Title: Cytochrome b-245 chaperone 1 homolog (cybc1), Danio rerio

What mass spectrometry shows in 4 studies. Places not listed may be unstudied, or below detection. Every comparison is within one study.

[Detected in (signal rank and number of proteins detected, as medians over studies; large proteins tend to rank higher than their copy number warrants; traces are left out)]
- retina: rank 830 of 1300 (1 study)
- PAC2 cells: rank 2700 of 6400 (1 study)
- sperm: rank 3200 of 4700 (1 study)
- liver: rank 3500 of 5200 (1 study)

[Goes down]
- zebrafish PAC2 embryonic cell line cultured cells | day 28 (late stationary phase) vs day 4 (early exponential phase) | 1.6-fold (n=3)